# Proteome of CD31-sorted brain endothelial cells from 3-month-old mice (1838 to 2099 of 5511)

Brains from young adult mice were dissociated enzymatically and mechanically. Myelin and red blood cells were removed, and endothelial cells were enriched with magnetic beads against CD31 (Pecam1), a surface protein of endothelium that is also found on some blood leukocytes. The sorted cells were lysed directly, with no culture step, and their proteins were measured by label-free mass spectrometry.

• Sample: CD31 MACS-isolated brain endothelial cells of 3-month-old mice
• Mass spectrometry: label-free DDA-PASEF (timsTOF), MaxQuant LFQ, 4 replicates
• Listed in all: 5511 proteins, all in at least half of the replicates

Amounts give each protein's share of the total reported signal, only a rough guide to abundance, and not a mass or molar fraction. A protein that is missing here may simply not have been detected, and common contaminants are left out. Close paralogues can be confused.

gene_name,protein_name,abundance (ppm),found_in
Taf15,"TAF15 RNA polymerase II, TATA box binding protein (TBP)-associated factor",110,4/4
Usp46,Ubiquitin carboxyl-terminal hydrolase 46,110,3/4
Alox5ap,Arachidonate 5-lipoxygenase-activating protein,110,4/4
Myadm,Myeloid-associated differentiation marker,110,4/4
Map1b,Microtubule-associated protein 1B,110,4/4
Fkbp3,Peptidyl-prolyl cis-trans isomerase FKBP3,110,4/4
Ddx23,Probable ATP-dependent RNA helicase DDX23,110,4/4
Cryz,Quinone oxidoreductase,110,4/4
Snrpg,Small nuclear ribonucleoprotein G,110,4/4
Trim25,E3 ubiquitin/ISG15 ligase TRIM25,110,4/4
Dnajc10,DnaJ homolog subfamily C member 10,110,4/4
Psmd3,26S proteasome non-ATPase regulatory subunit 3,110,4/4
G6pdx,Glucose-6-phosphate 1-dehydrogenase X,110,4/4
Emd,Emerin,110,4/4
Arhgap17,Rho GTPase-activating protein 17,110,4/4
Coro1a,Coronin-1A,100,4/4
Wbp11,WW domain-binding protein 11,100,4/4
Ddt,D-dopachrome decarboxylase,100,4/4
Mcfd2,Multiple coagulation factor deficiency protein 2 homolog,100,4/4
Tdrd7,Tudor domain-containing protein 7,100,4/4
Mmgt1,ER membrane protein complex subunit 5,100,4/4
Pals1,Protein PALS1,100,4/4
Eva1b,Protein eva-1 homolog B,100,4/4
Exoc8,Exocyst complex component 8,100,4/4
Dctn4,Dynactin subunit 4,100,4/4
Nucb2,Nucleobindin-2,100,4/4
Zyx,Zyxin,100,4/4
Foxk1,Forkhead box protein K1,100,4/4
Pycr3,Pyrroline-5-carboxylate reductase 3,100,4/4
Serpinb1a,Leukocyte elastase inhibitor A,100,4/4
Abcb8,Mitochondrial potassium channel ATP-binding subunit,100,4/4
Mrps25,Small ribosomal subunit protein mS25,100,4/4
Jam2,Junctional adhesion molecule B,100,4/4
Tfg,TFG protein,100,4/4
Lztfl1,Leucine zipper transcription factor-like protein 1,100,4/4
Apip,Methylthioribulose-1-phosphate dehydratase,100,4/4
Emb,Embigin,100,4/4
Emc8,ER membrane protein complex subunit 8,100,4/4
Pcyt1a,Choline-phosphate cytidylyltransferase A,100,4/4
Prkacb,cAMP-dependent protein kinase catalytic subunit beta,100,4/4
Hist2h2aa1/H2ac20,Histone H2A type 2-A,100,4/4
Tsfm,"Elongation factor Ts, mitochondrial",100,4/4
Atad1,Outer mitochondrial transmembrane helix translocase,100,4/4
Sec63,Translocation protein SEC63 homolog,100,4/4
Plpbp,Pyridoxal phosphate homeostasis protein,100,4/4
Pabpn1,Polyadenylate-binding protein 2,100,4/4
Lypla2,Acyl-protein thioesterase 2,100,4/4
Dock1,Dedicator of cytokinesis protein 1,100,4/4
Jup,Junction plakoglobin,100,4/4
Lamtor5,Ragulator complex protein LAMTOR5,100,4/4
Nup98,Nuclear pore complex protein Nup98-Nup96,100,4/4
Vps28,Vacuolar protein sorting-associated protein 28 homolog,100,4/4
Csnk2a2,Casein kinase II subunit alpha',100,4/4
Pitpnb,Phosphatidylinositol transfer protein beta isoform,100,4/4
Cask,Peripheral plasma membrane protein CASK,100,4/4
Myo1b,Unconventional myosin-Ib,100,4/4
Sugt1,Protein SGT1 homolog,100,4/4
Supt5h,Transcription elongation factor SPT5,100,4/4
Txnrd1,"Thioredoxin reductase 1, cytoplasmic",100,4/4
Hdac1,Histone deacetylase 1,100,4/4
Dpm1,Dolichol-phosphate mannosyltransferase subunit 1,100,4/4
Dnaja1,DnaJ homolog subfamily A member 1,100,4/4
Supt6h,Transcription elongation factor SPT6,100,4/4
Hsd17b8,(3R)-3-hydroxyacyl-CoA dehydrogenase,100,4/4
Spag9,C-Jun-amino-terminal kinase-interacting protein 4,100,4/4
Rangap1,Ran GTPase-activating protein 1,100,4/4
Sptlc2,Serine palmitoyltransferase 2,100,4/4
Eif3b,Eukaryotic translation initiation factor 3 subunit B,100,4/4
Ehd3,EH domain-containing protein 3,100,4/4
Slc22a8,Organic anion transporter 3,100,4/4
Ccar2,Cell cycle and apoptosis regulator protein 2,100,4/4
Glmn,Glomulin,100,3/4
Sec23b,Protein transport protein Sec23B,100,4/4
Raver1,Ribonucleoprotein PTB-binding 1,100,4/4
Slc6a20a/Slc6a20b,Sodium- and chloride-dependent transporter XTRP3A,100,4/4
Sting1,Stimulator of interferon genes protein,100,4/4
Hmox2,Heme oxygenase 2,100,4/4
Icam2,Intercellular adhesion molecule 2,100,4/4
Fgd5,"FYVE, RhoGEF and PH domain-containing protein 5",100,4/4
Mogs,Mannosyl-oligosaccharide glucosidase,100,4/4
Rad21,Double-strand-break repair protein rad21 homolog,100,4/4
Gmppb,Mannose-1-phosphate guanylyltransferase catalytic subunit beta,100,4/4
Retreg3,Reticulophagy regulator 3,100,4/4
S100a4,Protein S100-A4,100,4/4
F11r,Junctional adhesion molecule A,100,4/4
Cdv3,Protein CDV3,100,4/4
Casq2,Calsequestrin-2,100,4/4
Ddx3x/D1Pas1,ATP-dependent RNA helicase DDX3X,99,4/4
Creb1/Atf1,Cyclic AMP-responsive element-binding protein 1,99,4/4
Stra6,Receptor for retinol uptake STRA6,99,4/4
Son,Protein SON,99,4/4
Anpep,Aminopeptidase N,99,4/4
Vcam1,Vascular cell adhesion protein 1,99,4/4
Csad,Cysteine sulfinic acid decarboxylase,99,4/4
Csrp2,Cysteine and glycine-rich protein 2,99,4/4
Slc1a4,Neutral amino acid transporter A,99,4/4
Mpo,Myeloperoxidase,99,4/4
Vkorc1l1,Vitamin K epoxide reductase complex subunit 1-like protein 1,98,4/4
Vps13c,Intermembrane lipid transfer protein VPS13C,98,4/4
Dtna,Dystrobrevin alpha,98,4/4
Ppox,Protoporphyrinogen oxidase,98,4/4
Erg,Transcriptional regulator ERG,98,4/4
Impdh2,Inosine-5'-monophosphate dehydrogenase 2,98,4/4
Fahd1,"Oxaloacetate tautomerase FAHD1, mitochondrial",98,4/4
Pqbp1,Polyglutamine-binding protein 1,98,4/4
Shank3,SH3 and multiple ankyrin repeat domains protein 3,98,4/4
Ergic1,Endoplasmic reticulum-Golgi intermediate compartment protein 1,98,4/4
Mapre3,Microtubule-associated protein RP/EB family member 3,98,4/4
G3bp2,Ras GTPase-activating protein-binding protein 2,98,4/4
Gab1,GRB2-associated-binding protein 1,98,4/4
Vtn,Vitronectin,97,4/4
Frmd8,FERM domain-containing protein 8,97,4/4
Mospd2,Motile sperm domain-containing protein 2,97,4/4
Nup62,Nuclear pore glycoprotein p62,97,4/4
Pml,Protein PML,97,4/4
Timm8b,Mitochondrial import inner membrane translocase subunit Tim8 B,97,4/4
Rnmt,mRNA cap guanine-N(7) methyltransferase,97,4/4
Sirt2,NAD-dependent protein deacetylase sirtuin-2,97,4/4
Rab12,Ras-related protein Rab-12,97,4/4
Tcea1,Transcription elongation factor A protein 1,97,4/4
Blvra,Biliverdin reductase A,97,4/4
Sin3a,Paired amphipathic helix protein Sin3a,97,4/4
Cox15,Heme A synthase COX15,97,4/4
Nek7,Serine/threonine-protein kinase Nek7,97,4/4
Prkcb,Protein kinase C beta type,96,4/4
Phgdh,D-3-phosphoglycerate dehydrogenase,96,4/4
Chd4,Chromodomain-helicase-DNA-binding protein 4,96,4/4
Acbd3,Golgi resident protein GCP60,96,4/4
Lrp1,Prolow-density lipoprotein receptor-related protein 1,96,4/4
Fundc1,FUN14 domain-containing protein 1,96,3/4
mt-Nd2,NADH-ubiquinone oxidoreductase chain 2,96,4/4
Hook3,Protein Hook homolog 3,96,4/4
Sltm,SAFB-like transcription modulator,96,4/4
Fads2,Acyl-CoA 6-desaturase,96,4/4
Ybx3,Y-box-binding protein 3,96,4/4
Mfge8,Lactadherin,96,4/4
Ripor1,Rho family-interacting cell polarization regulator 1,96,4/4
Smap1,Stromal membrane-associated protein 1,96,4/4
Atp6ap1,V-type proton ATPase subunit S1,95,4/4
Numb,Protein numb homolog,95,4/4
Stag2,Cohesin subunit SA-2,95,4/4
Cpsf6,Cleavage and polyadenylation specificity factor subunit 6,95,4/4
Ociad2,OCIA domain-containing protein 2,95,4/4
Elovl1,Very long chain fatty acid elongase 1,95,4/4
Fth1,Ferritin heavy chain,95,4/4
Cops3,COP9 signalosome complex subunit 3,95,4/4
Plscr4,Phospholipid scramblase 4,95,4/4
Grb2,Growth factor receptor-bound protein 2,95,4/4
Rbm25,RNA-binding protein 25,95,4/4
Preb,Guanine nucleotide-exchange factor SEC12,95,4/4
Srsf11,Serine and arginine-rich splicing factor 11,95,4/4
Arap3,"Arf-GAP with Rho-GAP domain, ANK repeat and PH domain-containing protein 3",95,4/4
Rbm42,RNA-binding protein 42,94,4/4
Eif3h,Eukaryotic translation initiation factor 3 subunit H,94,4/4
Sntb1,Beta-1-syntrophin,94,4/4
Btd,Biotinidase,94,4/4
Qars1,Glutamine--tRNA ligase,94,4/4
Ly75,Lymphocyte antigen 75,94,4/4
Prkaca,cAMP-dependent protein kinase catalytic subunit alpha,94,4/4
Bag5,BAG family molecular chaperone regulator 5,94,4/4
Pdlim1,PDZ and LIM domain protein 1,94,4/4
Mob4,MOB-like protein phocein,94,4/4
Mrrf,"Ribosome-recycling factor, mitochondrial",93,4/4
Bcs1l,Mitochondrial chaperone BCS1,93,4/4
Acot1,Acyl-coenzyme A thioesterase 1,93,4/4
Ubap2l,Ubiquitin-associated protein 2-like,93,4/4
Rheb,GTP-binding protein Rheb,93,4/4
Mog,Myelin-oligodendrocyte glycoprotein,93,4/4
Rpe,Ribulose-phosphate 3-epimerase,93,3/4
Pds5a,Sister chromatid cohesion protein PDS5 homolog A,93,4/4
Cops4,COP9 signalosome complex subunit 4,93,4/4
Eif6,Eukaryotic translation initiation factor 6,93,4/4
Fcho2,F-BAR domain only protein 2,93,4/4
Bckdha,"2-oxoisovalerate dehydrogenase subunit alpha, mitochondrial",93,4/4
Sar1b,Small COPII coat GTPase SAR1B,93,4/4
Ckap5,Cytoskeleton-associated protein 5,93,4/4
Arhgap26,Rho GTPase-activating protein 26,92,4/4
Vps45,Vacuolar protein sorting-associated protein 45,92,4/4
Limd1,LIM domain-containing protein 1,92,4/4
St3gal6,"Type 2 lactosamine alpha-2,3-sialyltransferase",92,4/4
Eps15,Epidermal growth factor receptor substrate 15,92,4/4
Myg1,MYG1 exonuclease,92,4/4
Htatsf1,17S U2 SnRNP complex component HTATSF1,92,4/4
Myo1d,Unconventional myosin-Id,92,4/4
Inpp5k,Inositol polyphosphate 5-phosphatase K,92,4/4
Q6PIU9,Uncharacterized protein FLJ45252 homolog,92,4/4
Lars1,"Leucine--tRNA ligase, cytoplasmic",92,4/4
Nostrin,Nostrin,92,4/4
Afap1l2,Actin filament-associated protein 1-like 2,92,4/4
Ankfy1,Rabankyrin-5,92,4/4
Trappc4,Trafficking protein particle complex subunit 4,92,4/4
Abr,Active breakpoint cluster region-related protein,92,4/4
Plrg1,Pleiotropic regulator 1,92,4/4
Uba5,Ubiquitin-like modifier-activating enzyme 5,92,4/4
Unc45a,Protein unc-45 homolog A,91,4/4
Psmd7,26S proteasome non-ATPase regulatory subunit 7,91,4/4
Snap91,Clathrin coat assembly protein AP180,91,4/4
Nfs1,Cysteine desulfurase,91,4/4
Nmt1,Glycylpeptide N-tetradecanoyltransferase 1,91,4/4
Lin7c,Protein lin-7 homolog C,91,4/4
Kif13b,Kinesin family member 13B,91,4/4
Nt5c,"5'(3')-deoxyribonucleotidase, cytosolic type",91,4/4
Gstz1,Maleylacetoacetate isomerase,91,4/4
FAM120A,Constitutive coactivator of PPAR-gamma-like protein 1,91,4/4
Gosr2,Golgi SNAP receptor complex member 2,91,4/4
Pnn,Pinin,91,4/4
Fabp3,"Fatty acid-binding protein, heart",91,4/4
Parp9,Protein mono-ADP-ribosyltransferase PARP9,90,4/4
Snrpd1,Small nuclear ribonucleoprotein Sm D1,90,4/4
Lpcat1,Lysophosphatidylcholine acyltransferase 1,90,4/4
Camk2a,Calcium/calmodulin-dependent protein kinase type II subunit alpha,90,4/4
Acy3,N-acyl-aromatic-L-amino acid amidohydrolase (carboxylate-forming),90,4/4
Man2b1,Lysosomal alpha-mannosidase,90,4/4
Tppp,Tubulin polymerization-promoting protein,90,4/4
Spcs3,Signal peptidase complex subunit 3,90,4/4
Hexa,Beta-hexosaminidase subunit alpha,90,4/4
Acap2,"Arf-GAP with coiled-coil, ANK repeat and PH domain-containing protein 2",90,4/4
Rdh5,Retinol dehydrogenase 5,90,4/4
Zswim8,Zinc finger SWIM domain-containing protein 8,90,4/4
Zcchc8,Zinc finger CCHC domain-containing protein 8,89,4/4
Plcb4,Phosphoinositide phospholipase C,89,4/4
Prpf40a,Pre-mRNA-processing factor 40 homolog A,89,4/4
Ubqln2,Ubiquilin-2,89,4/4
Abce1,ATP-binding cassette sub-family E member 1,89,4/4
Plscr3,Phospholipid scramblase 3,89,4/4
Gyg1,Glycogenin-1,89,4/4
Nploc4,Nuclear protein localization protein 4 homolog,89,4/4
Znf207,BUB3-interacting and GLEBS motif-containing protein ZNF207,89,4/4
Trappc3,Trafficking protein particle complex subunit 3,89,4/4
Cd59a,CD59A glycoprotein,89,4/4
Fam107b,Protein FAM107B,89,4/4
Ptges2,Prostaglandin E synthase 2,89,4/4
Naaa,N-acylethanolamine-hydrolyzing acid amidase,89,4/4
Them4,Acyl-coenzyme A thioesterase THEM4,88,4/4
Hnrnph3,Heterogeneous nuclear ribonucleoprotein H3,88,4/4
Stau1,Double-stranded RNA-binding protein Staufen homolog 1,88,4/4
Aldh1l1,Cytosolic 10-formyltetrahydrofolate dehydrogenase,88,4/4
Plpp3,Phospholipid phosphatase 3,88,4/4
Arhgef7,Rho guanine nucleotide exchange factor 7,88,4/4
Rhoc,Rho-related GTP-binding protein RhoC,88,4/4
Dhodh,"Dihydroorotate dehydrogenase (quinone), mitochondrial",88,4/4
Them6,Protein THEM6,88,4/4
Exoc7,Exocyst complex component 7,88,4/4
Snrnp40,U5 small nuclear ribonucleoprotein 40 kDa protein,88,4/4
Crkl,Crk-like protein,88,4/4
Gtf2b,Transcription initiation factor IIB,88,4/4
Aimp1,Aminoacyl tRNA synthase complex-interacting multifunctional protein 1,88,4/4
Thoc2,THO complex subunit 2,88,4/4
Plaa,Phospholipase A-2-activating protein,88,4/4
Tmem11,"Transmembrane protein 11, mitochondrial",88,4/4
Cops7a,COP9 signalosome complex subunit 7a,88,4/4
Git1,ARF GTPase-activating protein GIT1,88,4/4
Ltf,Lactotransferrin,88,4/4
Uba3,NEDD8-activating enzyme E1 catalytic subunit,87,4/4
Gba1,Lysosomal acid glucosylceramidase,87,4/4
Xrn2,5'-3' exoribonuclease 2,87,4/4
Snrpb2,U2 small nuclear ribonucleoprotein B'',87,4/4
Vsnl1,Visinin-like protein 1,87,4/4
Armc1,Armadillo repeat-containing protein 1,87,4/4
Isoc1,Isochorismatase domain-containing protein 1,87,4/4
Pdk2,"[Pyruvate dehydrogenase (acetyl-transferring)] kinase isozyme 2, mitochondrial",87,4/4
Irf2bpl,Probable E3 ubiquitin-protein ligase IRF2BPL,87,4/4